AHSA2 (AHA1, activator of heat shock 90kDa 2 (yeast)) in Gallus gallus

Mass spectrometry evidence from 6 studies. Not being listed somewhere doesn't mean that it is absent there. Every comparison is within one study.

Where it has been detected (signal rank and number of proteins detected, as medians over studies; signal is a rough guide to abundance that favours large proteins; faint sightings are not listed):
- DT40 cells  rank 2300 of 5100 (2 studies, 1800 to 2900)
- bursa of Fabricius (Gallus gallus with Reticuloendotheliosis virus)  rank 2800 of 5600 (1 study)
- midbrain  rank 3000 of 5800 (1 study)
- brain  rank 4200 of 6300 (1 study)

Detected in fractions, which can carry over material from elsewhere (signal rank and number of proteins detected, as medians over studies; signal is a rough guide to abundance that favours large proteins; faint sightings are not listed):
- DT40 cells, chromatin  rank 1500 of 5700 (1 study)

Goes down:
- chondrogenic micromass cultures from chicken embryonic limb bud chondroprogenitor cells | day 6 vs day 1 of chondrogenic culture | 2.9× (n=3)